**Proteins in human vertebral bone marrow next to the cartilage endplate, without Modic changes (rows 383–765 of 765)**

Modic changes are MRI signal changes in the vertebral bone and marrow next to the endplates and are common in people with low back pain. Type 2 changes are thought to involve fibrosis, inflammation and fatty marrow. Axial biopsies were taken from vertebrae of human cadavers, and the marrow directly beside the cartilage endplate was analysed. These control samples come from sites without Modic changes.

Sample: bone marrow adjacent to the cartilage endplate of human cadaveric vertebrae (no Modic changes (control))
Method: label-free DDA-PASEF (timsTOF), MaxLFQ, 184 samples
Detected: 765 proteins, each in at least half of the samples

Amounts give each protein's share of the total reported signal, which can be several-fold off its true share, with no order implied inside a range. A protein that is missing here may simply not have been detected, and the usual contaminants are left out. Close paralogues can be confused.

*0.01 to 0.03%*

ACADM
ACLY
ACP1
ACSL1
ACTR2
ACTR3
ADH5
AIFM1
ALDH9A1
ALPL
AMBP
AP2B1
APEH
APOE
APRT
ARCN1
ARF3
ARG1
ARL1
ARPC3
ATL3
ATP1A1
AZGP1
C1QBP
C4BPA
C5
C9
CAD
CAMK2D
CAV1
CBR1
CEACAM1
CFH
CHAD
CHI3L1
CHIT1
CNPY2
COL3A1
COL4A1
COL5A1
COMP
COPA
COPB2
CPNE1
CPNE2
CPPED1
CPVL
CS
CSE1L
CTSA
CTSC
CTSL
CTSS
CTSZ
CYBB
DARS1
DBNL
DDAH2
DDB1
DDX17
DDX39B
DECR1
DHX9
DNAJB11
DNPEP
DPP3
DPP7
DPYSL2
ECH1
EHD1
EHD2
EIF5A
EIF6
EPDR1
EPHX1
ESD
ESYT1
ETFA
ETFB
F13A1
FBP1
FCGR3A
FDPS
FKBP2
FKBP4
FKBP8
FLNB
FUCA1
G6PD
GAA
GCLM
GDI1
GGCT
GLUD1
GMFG
GNPDA1
GNS
GPD2
GPX4
GRB2
GSS
GSTK1
GYG1
H2AC7
HADHB
HAT1
HBM
HCK
HEBP1
HEXA
HEXB
HLA-C
HLA-DRB1
HSD17B10
HSPG2
IGHV3-7
IGKV3-7
ILF2
IMPA1
IMPDH2
ITGAM
ITIH1
IVD
LAMC1
LGALS1
LMAN2
LONP1
LRP1
LRPPRC
LSM2
LSM8
LTA4H
LXN
MACROH2A1
MANF
MCM2
MCM3
MCM5
MCM7
MLEC
MNDA
MRC1
MSN
MTHFD1
MYH10
MYO1F
NAPRT
NAXE
NCF1
NCSTN
NPEPPS
NUDC
NUDT5
NUTF2
PA2G4
PADI2
PCK2
PCYOX1
PDXK
PEPD
PGLYRP1
PGM2
PIP4K2A
PKLR
PLBD1
PLEK
PLSCR1
PPP1CA
PRCP
PRDX1
PRDX5
PREP
PRG4
PRKAR1A
PRKCB
PRKCSH
PSMB10
PSMB6
PSMB7
PSMD12
PTBP1
PTPRC
PYGL
RAB10
RAB11B
RAB13
RAB32
RAB7A
RCC2
RHOA
RHOG
RIDA
RO60
RPA1
RPLP2
S100A6
SACM1L
SAR1A
SCARB2
SDHA
SDHB
SEPTIN2
SERPINH1
SFPQ
SHMT2
SLC25A3
SLC44A1
SLC44A2
SND1
SNRPGP15
SPTAN1
SPTBN1
SSR1
STAT3
SUB1
SUCLG2
SYNCRIP
TAGLN2
TARDBP
TARS1
TGM2
TPM4
TPT1
TRIM28
TTLL12
TUBB1
UBE2N
UBE2V1
UGGT1
UQCRC2
UQCRFS1
USP5
VAPA
VAT1
XPNPEP1
XPO1
YWHAB
YWHAQ

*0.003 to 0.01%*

ACAT2
ACSS1
ACY1
AGA
AGFG1
AGPS
AKR1A1
ALDH4A1
ANK1
ANKFY1
AP2A2
ARF6
ARHGAP1
ARPC5
ARSB
ASPH
ATAD3A
ATIC
B2M
BSG
BST1
C1QB
CAPG
CCT8
CD109
CD44
CES1
CLINT1
CNP
COL14A1
COPG1
CORO1C
CORO7
COTL1
CSDE1
CSK
DLAT
DNAJA1
DNM2
DOCK2
EFHD2
EIF2S3
EIF4G1
ELOC
EMD
EPB42
ERLIN2
F2
FASN
FGR
FKBP5
FLII
G3BP1
GALM
GART
GBE1
GCN1
GHITM
GLIPR2
GLOD4
GNAS
GRK2
H2AZ1
H6PD
HADH
HAGH
HDLBP
HK3
HRG
INPP5D
IQGAP2
ITGAL
ITIH2
KARS1
LARS1
LGALS9
LIPA
LMNB1
LNPEP
MAP2K3
MAPK14
MAPRE2
MAT2A
MATR3
MCM4
MFGE8
MGAM
MPP1
MYADM
MYO1G
NAMPT
NCAPG
NCF4
NDUFS1
NID1
NLRC4
NSF
NUP210
OTUB1
PCBD1
PDCD6
PECAM1
PHB1
PLAA
PPOX
PPT1
PRKACB
PRMT1
PRPS1
PSMD7
RACK1
RALB
RALY
RASGRP2
RBBP7
RPL15
RPSA
RRM1
RRM2
S100P
SAMHD1
SEC23A
SERPINA6
SERPIND1
SERPINF2
SF3A1
SKIC8
SPTA1
SPTB
SRPRB
STAT1
STT3B
SUCLG1
TMED10
TMED7
TPP2
TRAP1
TXNRD1
UNC13D
UPF1
VCAN
VPS26A
VPS35
VRK1

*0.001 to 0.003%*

KDELR2